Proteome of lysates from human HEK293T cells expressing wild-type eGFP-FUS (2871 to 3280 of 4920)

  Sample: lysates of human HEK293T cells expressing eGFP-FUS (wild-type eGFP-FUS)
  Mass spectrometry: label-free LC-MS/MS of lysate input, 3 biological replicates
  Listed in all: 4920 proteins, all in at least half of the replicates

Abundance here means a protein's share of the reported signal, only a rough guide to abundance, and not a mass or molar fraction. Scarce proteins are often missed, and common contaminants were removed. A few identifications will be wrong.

Inactive hydroxysteroid dehydrogenase-like protein 1 (HSDL1): 13 ppm; cAMP-dependent protein kinase catalytic subunit beta (PRKACB): 13 ppm; CD151 antigen (CD151): 13 ppm; Splicing regulator SDE2 (SDE2): 13 ppm; Oxysterol-binding protein-related protein 3 (OSBPL3): 13 ppm; 60S ribosome subunit biogenesis protein NIP7 homolog (NIP7): 13 ppm; Serine/threonine-protein phosphatase 2A 56 kDa regulatory subunit gamma isoform (PPP2R5C): 13 ppm; NADH dehydrogenase [ubiquinone] 1 alpha subcomplex subunit 10, mitochondrial (NDUFA10): 13 ppm; Cytochrome b-c1 complex subunit 7 (UQCRB): 13 ppm; BTB/POZ domain-containing protein KCTD5 (KCTD5): 13 ppm; Kinesin-like protein KIF13B (KIF13B): 13 ppm; COMM domain-containing protein 8 (COMMD8): 13 ppm; Dolichyldiphosphatase 1 (DOLPP1): 13 ppm; NADH dehydrogenase [ubiquinone] 1 alpha subcomplex subunit 6 (NDUFA6): 13 ppm.
Tetratricopeptide repeat protein 27 (TTC27): 13 ppm; Ubiquitin-conjugating enzyme E2 G1 (UBE2G1): 13 ppm; Glutaredoxin-1 (GLRX): 13 ppm; Far upstream element-binding protein 3 (FUBP3): 13 ppm; Methionine aminopeptidase 2 (METAP2): 13 ppm; U4/U6 small nuclear ribonucleoprotein Prp3 (PRPF3): 13 ppm; Nephrocystin-3 (NPHP3): 13 ppm; Lysosomal Pro-X carboxypeptidase (PRCP): 13 ppm; Valine--tRNA ligase, mitochondrial (VARS2): 13 ppm; DNA-directed RNA polymerase III subunit RPC6 (POLR3F): 13 ppm; tRNA (34-2'-O)-methyltransferase regulator WDR6 (WDR6): 13 ppm; Ubiquitin carboxyl-terminal hydrolase 4 (USP4): 13 ppm; Molybdopterin synthase catalytic subunit (MOCS2): 13 ppm; Guanine nucleotide-binding protein G(I)/G(S)/G(O) subunit gamma-5 (GNG5): 13 ppm.
Armadillo repeat-containing protein 8 (ARMC8): 13 ppm; Multidrug resistance-associated protein 1 (ABCC1): 13 ppm; Protein lin-7 homolog C (LIN7C): 13 ppm; Mediator of RNA polymerase II transcription subunit 1 (MED1): 13 ppm; Small ribosomal subunit protein bS1m (MRPS28): 13 ppm; Ribonuclease P protein subunit p38 (RPP38): 13 ppm; Glutathione S-transferase 3, mitochondrial (MGST3): 13 ppm; CUGBP Elav-like family member 1 (CELF1): 13 ppm; WD40 repeat-containing protein SMU1 (SMU1): 13 ppm; Dystroglycan 1 (DAG1): 13 ppm; SNW domain-containing protein 1 (SNW1): 13 ppm; Thiopurine S-methyltransferase (TPMT): 13 ppm; H/ACA ribonucleoprotein complex subunit 1 (GAR1): 13 ppm; Unconventional myosin-Id (MYO1D): 13 ppm.
Probable RNA-binding protein EIF1AD (EIF1AD): 13 ppm; ATP synthase F(1) complex subunit delta, mitochondrial (ATP5F1D): 13 ppm; ATP-binding cassette sub-family F member 3 (ABCF3): 13 ppm; Delta-1-pyrroline-5-carboxylate dehydrogenase, mitochondrial (ALDH4A1): 13 ppm; Translocation protein SEC62 (SEC62): 13 ppm; NADH dehydrogenase [ubiquinone] iron-sulfur protein 7, mitochondrial (NDUFS7): 13 ppm; Protein spinster homolog 1 (SPNS1): 13 ppm; Proteasome maturation protein (POMP): 13 ppm; Syntaxin-7 (STX7): 13 ppm; Serine/threonine-protein kinase 11-interacting protein (STK11IP): 13 ppm; Gem-associated protein 2 (GEMIN2): 13 ppm; Cell division cycle protein 20 homolog (CDC20): 13 ppm; GPI-anchor transamidase component PIGT (PIGT): 13 ppm; Actin-binding protein WASF1 (WASF1): 13 ppm.
Glycogen synthase kinase-3 beta (GSK3B): 13 ppm; Peroxisomal ATPase PEX1 (PEX1): 13 ppm; Ethanolaminephosphotransferase 1 (SELENOI): 13 ppm; Mitochondrial intermembrane space import and assembly protein 40 (CHCHD4): 13 ppm; Adenosine 5'-monophosphoramidase HINT3 (HINT3): 13 ppm; Iron-sulfur cluster assembly factor IBA57, mitochondrial (IBA57): 13 ppm; F-box only protein 7 (FBXO7): 13 ppm; E3 ubiquitin-protein ligase RNF114 (RNF114): 13 ppm; Chloride channel CLIC-like protein 1 (CLCC1): 13 ppm; Protein phosphatase 1A (PPM1A): 13 ppm; Threonine synthase-like 1 (THNSL1): 13 ppm; Large ribosomal subunit protein mL53 (MRPL53): 13 ppm; Sulfhydryl oxidase 2 (QSOX2): 13 ppm; Ganglioside GM2 activator (GM2A): 13 ppm.
DNA-directed RNA polymerase II subunit RPB11-a (POLR2J/POLR2J3/POLR2J2): 13 ppm; PDZ domain-containing protein 8 (PDZD8): 13 ppm; Cytochrome c oxidase assembly factor 6 homolog (COA6): 13 ppm; BOS complex subunit NOMO1 (NOMO1): 13 ppm; Peroxisomal acyl-coenzyme A oxidase 1 (ACOX1): 13 ppm; SWI/SNF-related matrix-associated actin-dependent regulator of chromatin subfamily A member 5 (SMARCA5): 13 ppm; Magnesium-dependent phosphatase 1 (MDP1): 13 ppm; Glutathione-specific gamma-glutamylcyclotransferase 2 (CHAC2): 13 ppm; HIG1 domain family member 2A, mitochondrial (HIGD2A): 13 ppm; Deubiquitinase OTUD6B (OTUD6B): 13 ppm; Actin-related protein 8 (ACTR8): 12 ppm; ADP-ribose glycohydrolase MACROD1 (MACROD1): 12 ppm; COMM domain-containing protein 1 (COMMD1): 12 ppm; Ribonuclease P protein subunit p20 (POP7): 12 ppm.
Ribosomal biogenesis protein LAS1L (LAS1L): 12 ppm; Dehydrogenase/reductase SDR family member 4 (DHRS4): 12 ppm; NADH dehydrogenase [ubiquinone] flavoprotein 1, mitochondrial (NDUFV1): 12 ppm; RNA polymerase II-associated factor 1 homolog (PAF1): 12 ppm; Mitotic checkpoint serine/threonine-protein kinase BUB1 beta (BUB1B): 12 ppm; Cytochrome c oxidase subunit 6C (COX6C): 12 ppm; Thymocyte nuclear protein 1 (THYN1): 12 ppm; Dolichyl pyrophosphate Man9GlcNAc2 alpha-1,3-glucosyltransferase (ALG6): 12 ppm; Muskelin (MKLN1): 12 ppm; Centrosomal protein of 97 kDa (CEP97): 12 ppm; Integrator complex assembly factor WDR73 (WDR73): 12 ppm; Large ribosomal subunit protein mL65 (MRPS30): 12 ppm; WD repeat-containing protein 48 (WDR48): 12 ppm; Protein FAM162A (FAM162A): 12 ppm.
Ras-related protein Rab-18 (RAB18): 12 ppm; Mediator of RNA polymerase II transcription subunit 20 (MED20): 12 ppm; Apoptosis-stimulating of p53 protein 1 (PPP1R13B): 12 ppm; Dynactin subunit 6 (DCTN6): 12 ppm; Lysosomal acid glucosylceramidase (GBA1): 12 ppm; Putative RNA-binding protein Luc7-like 1 (LUC7L): 12 ppm; Arginase-2, mitochondrial (ARG2): 12 ppm; Protein BRICK1 (BRK1): 12 ppm; Extended synaptotagmin-2 (ESYT2): 12 ppm; FRAS1-related extracellular matrix protein 2 (FREM2): 12 ppm; Ras-related GTP-binding protein C (RRAGC): 12 ppm; Kinesin-like protein KIF13A (KIF13A): 12 ppm; FMR1-interacting protein NUFIP2 (NUFIP2): 12 ppm; AP-1 complex subunit sigma-1A (AP1S1): 12 ppm.
Leukocyte elastase inhibitor (SERPINB1): 12 ppm; Golgi SNAP receptor complex member 2 (GOSR2): 12 ppm; Cathepsin B (CTSB): 12 ppm; Rho-related GTP-binding protein RhoG (RHOG): 12 ppm; Mitotic-spindle organizing protein 2B (MZT2B): 12 ppm; Nuclear RNA export factor 1 (NXF1): 12 ppm; Guanosine-3',5'-bis(diphosphate) 3'-pyrophosphohydrolase MESH1 (HDDC3): 12 ppm; Fanconi anemia group A protein (FANCA): 12 ppm; Serine/threonine-protein kinase Nek1 (NEK1): 12 ppm; CDP-diacylglycerol--inositol 3-phosphatidyltransferase (CDIPT): 12 ppm; BCL-6 corepressor (BCOR): 12 ppm; Germinal-center associated nuclear protein (MCM3AP): 12 ppm; Ubiquitin carboxyl-terminal hydrolase MINDY-3 (MINDY3): 12 ppm; NCK-interacting protein with SH3 domain (NCKIPSD): 12 ppm.
Large ribosomal subunit protein bL28m (MRPL28): 12 ppm; SR-related and CTD-associated factor 4 (SCAF4): 12 ppm; Abasic site processing protein HMCES (HMCES): 12 ppm; NADH-ubiquinone oxidoreductase chain 1 (MT-ND1): 12 ppm; Large ribosomal subunit protein mL50 (MRPL50): 12 ppm; AP-3 complex subunit sigma-1 (AP3S1): 12 ppm; Box C/D snoRNA protein 1 (ZNHIT6): 12 ppm; Dyslexia-associated protein KIAA0319-like protein (KIAA0319L): 12 ppm; Synaptojanin-1 (SYNJ1): 12 ppm; RNA N(6)-adenosine-methyltransferase METTL16 (METTL16): 12 ppm; Calcium/calmodulin-dependent protein kinase type II subunit gamma (CAMK2G): 12 ppm; Phospholipid-transporting ATPase IG (ATP11C): 12 ppm; Ribonuclease P protein subunit p14 (RPP14): 12 ppm; Inositol 1,4,5-trisphosphate-gated calcium channel ITPR3 (ITPR3): 12 ppm.
Protein LZIC (LZIC): 12 ppm; Small ribosomal subunit protein mS25 (MRPS25): 12 ppm; Zinc transporter 6 (SLC30A6): 12 ppm; SPRY domain-containing protein 4 (SPRYD4): 12 ppm; H(+)/Cl(-) exchange transporter 7 (CLCN7): 12 ppm; NADH dehydrogenase [ubiquinone] flavoprotein 2, mitochondrial (NDUFV2): 12 ppm; Replication factor C subunit 1 (RFC1): 12 ppm; Histone H2A type 1-C (H2AC6/H2AC25/H2AC4): 12 ppm; Dynein light chain 2, cytoplasmic (DYNLL2): 12 ppm; Cysteine and glycine-rich protein 2 (CSRP2): 12 ppm; Histone H2B type 2-E (H2BC21/H2BC3/H2BC17/…): 12 ppm; Inhibitor of nuclear factor kappa-B kinase subunit alpha (CHUK): 12 ppm; Neural cell adhesion molecule 1 (NCAM1): 12 ppm; Protein DOP1B (DOP1B): 12 ppm.
DNA topoisomerase 2-alpha (TOP2A): 12 ppm; Exosome complex component RRP46 (EXOSC5): 12 ppm; Flotillin-2 (FLOT2): 12 ppm; Protein sidekick-2 (SDK2): 12 ppm; snRNA-activating protein complex subunit 4 (SNAPC4): 12 ppm; Mevalonate kinase (MVK): 12 ppm; Arpin (ARPIN): 12 ppm; Microtubule nucleation factor SSNA1 (SSNA1): 12 ppm; Large ribosomal subunit protein mL46 (MRPL46): 12 ppm; Hydrocephalus-inducing protein homolog (HYDIN): 12 ppm, seen in 2 of 3; Transmembrane protein 245 (TMEM245): 12 ppm; LYR motif-containing protein 4 (LYRM4): 12 ppm; Endothelin-converting enzyme 1 (ECE1): 12 ppm; cAMP-dependent protein kinase catalytic subunit alpha (PRKACA): 12 ppm.
U1 small nuclear ribonucleoprotein C (SNRPC): 12 ppm; Sorting nexin-17 (SNX17): 12 ppm; Adrenodoxin, mitochondrial (FDX1): 12 ppm; Disks large-associated protein 5 (DLGAP5): 12 ppm; Retinoblastoma-associated protein (RB1): 12 ppm; 2-amino-3-ketobutyrate coenzyme A ligase, mitochondrial (GCAT): 12 ppm; BRI3-binding protein (BRI3BP): 12 ppm; Diphosphoinositol polyphosphate phosphohydrolase 1 (NUDT3): 12 ppm; Small glutamine-rich tetratricopeptide repeat-containing protein beta (SGTB): 12 ppm; Guanine nucleotide-binding protein G(I)/G(S)/G(O) subunit gamma-12 (GNG12): 11 ppm; Conserved oligomeric Golgi complex subunit 8 (COG8): 11 ppm; 7SK snRNA methylphosphate capping enzyme (MEPCE): 11 ppm; Hyaluronan mediated motility receptor (HMMR): 11 ppm; Serine/threonine-protein phosphatase 4 regulatory subunit 3B (PPP4R3B): 11 ppm.
Zinc-regulated GTPase metalloprotein activator 1A (ZNG1A/ZNG1B/ZNG1C/…): 11 ppm; Structural maintenance of chromosomes protein 6 (SMC6): 11 ppm; Glutamine amidotransferase-like class 1 domain-containing protein 1 (GATD1): 11 ppm; Tryptophan--tRNA ligase, mitochondrial (WARS2): 11 ppm; Succinate dehydrogenase cytochrome b560 subunit, mitochondrial (SDHC): 11 ppm; Conserved oligomeric Golgi complex subunit 6 (COG6): 11 ppm; Synaptogyrin-2 (SYNGR2): 11 ppm; HAUS augmin-like complex subunit 5 (HAUS5): 11 ppm; Proteasomal ATPase-associated factor 1 (PAAF1): 11 ppm; Biogenesis of lysosome-related organelles complex 1 subunit 2 (BLOC1S2): 11 ppm; Negative elongation factor E (NELFE): 11 ppm; Protein sel-1 homolog 1 (SEL1L): 11 ppm; Serine hydrolase RBBP9 (RBBP9): 11 ppm; Nucleoporin SEH1 (SEH1L): 11 ppm.
ER membrane protein complex subunit 8 (EMC8): 11 ppm; Speckle targeted PIP5K1A-regulated poly(A) polymerase (TUT1): 11 ppm; Peptidyl-prolyl cis-trans isomerase FKBP7 (FKBP7): 11 ppm; Integrin alpha-V (ITGAV): 11 ppm; BLOC-2 complex member HPS6 (HPS6): 11 ppm; Protein ARK2N (ARK2N): 11 ppm, seen in 2 of 3; Ribosome-recycling factor, mitochondrial (MRRF): 11 ppm; Secretory carrier-associated membrane protein 1 (SCAMP1): 11 ppm; Secretory carrier-associated membrane protein 2 (SCAMP2): 11 ppm; Calcium homeostasis endoplasmic reticulum protein (CHERP): 11 ppm; Exosome complex component RRP43 (EXOSC8): 11 ppm; Heat shock-related 70 kDa protein 2 (HSPA2): 11 ppm; PRA1 family protein 2 (PRAF2): 11 ppm; Choline/ethanolaminephosphotransferase 1 (CEPT1): 11 ppm.
ER membrane protein complex subunit 2 (EMC2): 11 ppm; GSK3B-interacting protein (GSKIP): 11 ppm; 5-taurinomethyluridine-[tRNA] synthase subunit GTPB3, mitochondrial (GTPBP3): 11 ppm; Glutamyl-tRNA(Gln) amidotransferase subunit B, mitochondrial (GATB): 11 ppm; Trafficking protein particle complex subunit 2-like protein (TRAPPC2L): 11 ppm; Quinone oxidoreductase-like protein 1 (CRYZL1): 11 ppm; WD repeat-containing protein 54 (WDR54): 11 ppm; Endoplasmic reticulum-Golgi intermediate compartment protein 3 (ERGIC3): 11 ppm; Serine/threonine-protein kinase Nek7 (NEK7): 11 ppm; Neutral amino acid transporter 9 (SLC38A9): 11 ppm; Peptidyl-prolyl cis-trans isomerase FKBP9 (FKBP9): 11 ppm; Ragulator complex protein LAMTOR5 (LAMTOR5): 11 ppm; Mitochondrial import inner membrane translocase subunit Tim8 A (TIMM8A): 11 ppm; Survival of motor neuron-related-splicing factor 30 (SMNDC1): 11 ppm.
Segment polarity protein dishevelled homolog DVL-2 (DVL2): 11 ppm; Cyclin-dependent kinase 7 (CDK7): 11 ppm; Zinc finger FYVE domain-containing protein 26 (ZFYVE26): 11 ppm; Sigma intracellular receptor 2 (TMEM97): 11 ppm; Trafficking protein particle complex subunit 4 (TRAPPC4): 11 ppm; Calmegin (CLGN): 11 ppm; Torsin-1A-interacting protein 1 (TOR1AIP1): 11 ppm; Zinc finger protein 428 (ZNF428): 11 ppm; Bifunctional arginine demethylase and lysyl-hydroxylase JMJD6 (JMJD6): 11 ppm; F-box only protein 22 (FBXO22): 11 ppm; Target of rapamycin complex subunit LST8 (MLST8): 11 ppm; Gem-associated protein 7 (GEMIN7): 11 ppm; Polyglutamine-binding protein 1 (PQBP1): 11 ppm; Tubulin alpha-4A chain (TUBA4A): 11 ppm.
FERM domain-containing protein 8 (FRMD8): 11 ppm; Dynein axonemal assembly factor 10 (DNAAF10): 11 ppm; E3 ubiquitin-protein transferase MAEA (MAEA): 11 ppm; Chromobox protein homolog 3 (CBX3): 11 ppm; Rab proteins geranylgeranyltransferase component A 1 (CHM): 11 ppm; Autophagy-related protein 2 homolog B (ATG2B): 11 ppm; Syntaxin-binding protein 2 (STXBP2): 11 ppm; Actin-binding protein WASF2 (WASF2): 11 ppm; NADH dehydrogenase [ubiquinone] 1 alpha subcomplex assembly factor 4 (NDUFAF4): 11 ppm; E3 ubiquitin-protein ligase RNF126 (RNF126): 11 ppm; Leucine carboxyl methyltransferase 1 (LCMT1): 11 ppm; NADH dehydrogenase [ubiquinone] 1 alpha subcomplex subunit 9, mitochondrial (NDUFA9): 11 ppm; 7-methylguanosine phosphate-specific 5'-nucleotidase (NT5C3B): 11 ppm; Nucleoside diphosphate kinase homolog 7 (NME7): 11 ppm.
Retinol-binding protein 1 (RBP1): 11 ppm; eIF-2-alpha kinase GCN2 (EIF2AK4): 11 ppm; Dynein light chain Tctex-type 3 (DYNLT3): 11 ppm; Integrator complex subunit 14 (INTS14): 11 ppm; Ankycorbin (RAI14): 11 ppm; NADH dehydrogenase [ubiquinone] 1 beta subcomplex subunit 10 (NDUFB10): 11 ppm; Melanoma inhibitory activity protein 2 (MIA2): 11 ppm; Ubiquitin-like protein 7 (UBL7): 11 ppm; Actin-histidine N-methyltransferase (SETD3): 11 ppm; Protein S100-A10 (S100A10): 11 ppm; Trafficking protein particle complex subunit 6B (TRAPPC6B): 11 ppm; ATP synthase mitochondrial F1 complex assembly factor 2 (ATPAF2): 11 ppm; Myb-related protein B (MYBL2): 11 ppm; Interferon-induced, double-stranded RNA-activated protein kinase (EIF2AK2): 11 ppm.
WD repeat-containing protein 70 (WDR70): 11 ppm; Transmembrane emp24 domain-containing protein 3 (TMED3): 11 ppm; Uncharacterized protein C9orf40 (C9orf40): 11 ppm; Ragulator complex protein LAMTOR2 (LAMTOR2): 11 ppm; Ras-associated and pleckstrin homology domains-containing protein 1 (RAPH1): 11 ppm; CCR4-NOT transcription complex subunit 9 (CNOT9): 11 ppm; Ankyrin repeat domain-containing protein 54 (ANKRD54): 11 ppm; E3 ubiquitin-protein ligase KCMF1 (KCMF1): 11 ppm; Cytosolic phospholipase A2 (PLA2G4A): 11 ppm; Iron-sulfur clusters transporter ABCB7, mitochondrial (ABCB7): 10 ppm; Heterogeneous nuclear ribonucleoprotein H2 (HNRNPH2): 10 ppm; Ergosterol biosynthetic protein 28 homolog (ERG28): 10 ppm; Amyloid beta precursor protein binding family B member 1 (APBB1): 10 ppm; Beta-1,4-glucuronyltransferase 1 (B4GAT1): 10 ppm.
H/ACA ribonucleoprotein complex subunit 2 (NHP2): 10 ppm; Neuron navigator 1 (NAV1): 10 ppm; Alpha-mannosidase 2 (MAN2A1): 10 ppm; Small ribosomal subunit protein uS5m (MRPS5): 10 ppm; Telomeric repeat-binding factor 2-interacting protein 1 (TERF2IP): 10 ppm; Dynactin subunit 5 (DCTN5): 10 ppm; Outer kinetochore KNL1 complex subunit KNL1 (KNL1): 10 ppm; Cyclin-K (CCNK): 10 ppm; Bargin (BARGIN/SH3BP1): 10 ppm; Thioredoxin domain-containing protein 9 (TXNDC9): 10 ppm; Interferon regulatory factor 3 (IRF3): 10 ppm; Death domain-associated protein 6 (DAXX): 10 ppm; Beta-2-microglobulin (B2M): 10 ppm; Kinesin light chain 4 (KLC4): 10 ppm.
Mitochondrial import inner membrane translocase subunit Tim8 B (TIMM8B): 10 ppm; SLIT and NTRK-like protein 5 (SLITRK5): 10 ppm; Tyrosine-protein kinase ABL2 (ABL2): 10 ppm; Nucleolar GTP-binding protein 2 (GNL2): 10 ppm; DNA-directed RNA polymerase II subunit RPB4 (POLR2D): 10 ppm; BUB3-interacting and GLEBS motif-containing protein ZNF207 (ZNF207): 10 ppm; Adenosine deaminase (ADA): 10 ppm; Dolichyl-phosphate beta-glucosyltransferase (ALG5): 10 ppm; Target of Myb1 membrane trafficking protein (TOM1): 10 ppm; Lysosomal protective protein (CTSA): 10 ppm; Ubiquitin-associated domain-containing protein 1 (UBAC1): 10 ppm; LIM domain-binding protein 1 (LDB1): 10 ppm; 55 kDa erythrocyte membrane protein (MPP1): 10 ppm; Endoplasmic reticulum junction formation protein lunapark (LNPK): 10 ppm.
Coiled-coil domain-containing protein 43 (CCDC43): 10 ppm; Probable ATP-dependent RNA helicase DHX37 (DHX37): 10 ppm; NF-kappa-B essential modulator (IKBKG): 10 ppm; Mediator of RNA polymerase II transcription subunit 18 (MED18): 10 ppm; Protein SCO2 homolog, mitochondrial (SCO2): 10 ppm; Integrator complex subunit 13 (INTS13): 10 ppm; Large ribosomal subunit protein mL40 (MRPL40): 9.9 ppm; Alpha-endosulfine (ENSA): 9.9 ppm; Signal peptidase complex subunit 3 (SPCS3): 9.9 ppm; Transmembrane and ubiquitin-like domain-containing protein 1 (TMUB1): 9.9 ppm; Probable helicase with zinc finger domain (HELZ): 9.9 ppm; Pre-mRNA-splicing factor SYF1 (XAB2): 9.9 ppm; Plasma alpha-L-fucosidase (FUCA2): 9.9 ppm; Translocon-associated protein subunit gamma (SSR3): 9.9 ppm.
Ubiquinone biosynthesis monooxygenase COQ6, mitochondrial (COQ6): 9.8 ppm; Dual specificity mitogen-activated protein kinase kinase 3 (MAP2K3): 9.8 ppm; Ubiquitin carboxyl-terminal hydrolase 22 (USP22): 9.8 ppm; Retinoblastoma-binding protein 5 (RBBP5): 9.8 ppm; Golgi SNAP receptor complex member 1 (GOSR1): 9.8 ppm; 5'-AMP-activated protein kinase catalytic subunit alpha-1 (PRKAA1): 9.8 ppm; Ubiquitin thioesterase OTU1 (YOD1): 9.7 ppm; Vacuolar protein sorting-associated protein 11 homolog (VPS11): 9.7 ppm; BSD domain-containing protein 1 (BSDC1): 9.7 ppm; Serine dehydratase-like (SDSL): 9.7 ppm; Transmembrane protein 214 (TMEM214): 9.7 ppm; UbiA prenyltransferase domain-containing protein 1 (UBIAD1): 9.7 ppm; Bcl-2-like protein 13 (BCL2L13): 9.7 ppm; Gamma-tubulin complex component 3 (TUBGCP3): 9.7 ppm.
Rab GTPase-activating protein 1-like (RABGAP1L): 9.7 ppm; RanBP2-like and GRIP domain-containing protein 3 (RGPD3): 9.6 ppm; Pleckstrin homology domain-containing family A member 1 (PLEKHA1): 9.6 ppm; A-kinase anchor protein 8-like (AKAP8L): 9.6 ppm; Phosducin-like protein (PDCL): 9.6 ppm; Methylcrotonoyl-CoA carboxylase subunit alpha, mitochondrial (MCCC1): 9.6 ppm; Heat shock 70 kDa protein 13 (HSPA13): 9.6 ppm; AP-1 complex subunit sigma-2 (AP1S2): 9.6 ppm; Nucleolysin TIAR (TIAL1): 9.5 ppm; Choline/ethanolamine transporter FLVCR1 (FLVCR1): 9.5 ppm; Ribonucleoside-diphosphate reductase subunit M2 B (RRM2B): 9.5 ppm; E1A-binding protein p400 (EP400): 9.5 ppm; Probable tRNA(His) guanylyltransferase (THG1L): 9.5 ppm; Protein jagunal homolog 1 (JAGN1): 9.5 ppm.
Protein arginine N-methyltransferase 7 (PRMT7): 9.5 ppm; Anoctamin-10 (ANO10): 9.5 ppm; Gamma-interferon-inducible lysosomal thiol reductase (IFI30): 9.5 ppm; CTTNBP2 N-terminal-like protein (CTTNBP2NL): 9.5 ppm; Small ribosomal subunit protein uS12m (MRPS12): 9.5 ppm; Ribosomal RNA processing protein 1 homolog A (RRP1): 9.5 ppm; OTU domain-containing protein 4 (OTUD4): 9.5 ppm; Cilia- and flagella-associated protein 36 (CFAP36): 9.4 ppm; Parafibromin (CDC73): 9.4 ppm; 5'-3' exonuclease PLD3 (PLD3): 9.4 ppm; Tetratricopeptide repeat protein 9C (TTC9C): 9.4 ppm; DENN domain-containing protein 10 (DENND10/DENND10P1): 9.4 ppm; Muscleblind-like protein 1 (MBNL1): 9.4 ppm; Vacuolar protein sorting-associated protein 52 homolog (VPS52): 9.4 ppm.
Nuclear receptor-binding factor 2 (NRBF2): 9.4 ppm; Charged multivesicular body protein 4a (CHMP4A): 9.4 ppm; Biogenesis of lysosome-related organelles complex 1 subunit 1 (BLOC1S1): 9.3 ppm; Ubiquitin-conjugating enzyme E2 D1 (UBE2D1): 9.3 ppm; DNA-directed RNA polymerases I, II, and III subunit RPABC5 (POLR2L): 9.3 ppm; Son of sevenless homolog 1 (SOS1): 9.3 ppm; SAP domain-containing ribonucleoprotein (SARNP): 9.3 ppm; Sarcolemmal membrane-associated protein (SLMAP): 9.3 ppm; BOS complex subunit TMEM147 (TMEM147): 9.3 ppm; Ataxin-7-like protein 3B (ATXN7L3B): 9.3 ppm; Golgi-resident adenosine 3',5'-bisphosphate 3'-phosphatase (BPNT2): 9.3 ppm; Gem-associated protein 6 (GEMIN6): 9.3 ppm; Kinesin heavy chain isoform 5A (KIF5A): 9.3 ppm; Serine/threonine-protein kinase 4 (STK4): 9.3 ppm.
Activating signal cointegrator 1 complex subunit 2 (ASCC2): 9.2 ppm; Neuralized-like protein 4 (NEURL4): 9.2 ppm; Tissue alpha-L-fucosidase (FUCA1): 9.2 ppm; RNA-binding protein Raly (RALY): 9.2 ppm, seen in 2 of 3; Interferon-induced protein with tetratricopeptide repeats 5 (IFIT5): 9.2 ppm; Centromere protein M (CENPM): 9.2 ppm; Glucosamine-6-phosphate deaminase 2 (GNPDA2): 9.1 ppm, seen in 2 of 3; MYND-type zinc finger-containing chromatin reader ZMYND8 (ZMYND8): 9.1 ppm; tRNA-splicing endonuclease subunit Sen15 (TSEN15): 9.1 ppm; Protein DPCD (DPCD): 9.1 ppm; CCR4-NOT transcription complex subunit 11 (CNOT11): 9.1 ppm; Xylulose kinase (XYLB): 9.1 ppm; G patch domain-containing protein 8 (GPATCH8): 9.1 ppm; tRNA (adenine(58)-N(1))-methyltransferase non-catalytic subunit TRM6 (TRMT6): 9.1 ppm.
Inositol polyphosphate-4-phosphatase type I A (INPP4A): 9.1 ppm; Polyadenylate-binding protein-interacting protein 2 (PAIP2): 9.1 ppm; Dual specificity mitogen-activated protein kinase kinase 4 (MAP2K4): 9.1 ppm; ATP-dependent RNA helicase DDX55 (DDX55): 9.1 ppm; Centrosomal protein 43 (CEP43): 9.1 ppm; E3 ubiquitin-protein ligase RNF138 (RNF138): 9.1 ppm; Trafficking protein particle complex subunit 1 (TRAPPC1): 9.1 ppm; Deoxycytidylate deaminase (DCTD): 9.1 ppm; Serine/threonine-protein kinase TBK1 (TBK1): 9 ppm; Target of EGR1 protein 1 (TOE1): 9 ppm, seen in 2 of 3; Tricarboxylate transport protein, mitochondrial (SLC25A1): 9 ppm; Protein disulfide-isomerase TMX3 (TMX3): 9 ppm; Neurobeachin-like protein 1 (NBEAL1): 9 ppm; Sortilin (SORT1): 9 ppm.
Craniofacial development protein 1 (CFDP1): 9 ppm; Charged multivesicular body protein 3 (CHMP3): 9 ppm; Synaptophysin-like protein 1 (SYPL1): 9 ppm; Sperm-associated antigen 7 (SPAG7): 9 ppm.